# C4B63_131g51 – Putative retrotransposon hot spot protein (RHS) in Trypanosoma cruzi

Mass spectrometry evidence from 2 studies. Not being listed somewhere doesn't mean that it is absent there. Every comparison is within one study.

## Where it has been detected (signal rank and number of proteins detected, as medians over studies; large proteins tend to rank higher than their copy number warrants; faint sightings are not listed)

- cultured cells | no. 1100 of 3200 (1 study)
- trypomastigotes | no. 1600 of 2300 (1 study)

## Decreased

- metacyclic trypomastigotes vs epimastigotes — Trypanosoma cruzi Sylvio X10 metacyclic trypomastigotes purified from culture vs Trypanosoma cruzi Sylvio X10 epimastigotes from axenic culture — 2× (n=4)
- amastigotes vs epimastigotes — Trypanosoma cruzi Sylvio X10 amastigotes purified from infected H9-C2 cardiomyocyte cultures vs Trypanosoma cruzi Sylvio X10 epimastigotes from axenic culture — 6.2× (n=4)
- cell-derived trypomastigotes vs epimastigotes — Trypanosoma cruzi Sylvio X10 cell culture-derived trypomastigotes from infected H9-C2 cardiomyocyte cultures vs Trypanosoma cruzi Sylvio X10 epimastigotes from axenic culture — 1.8× (n=4)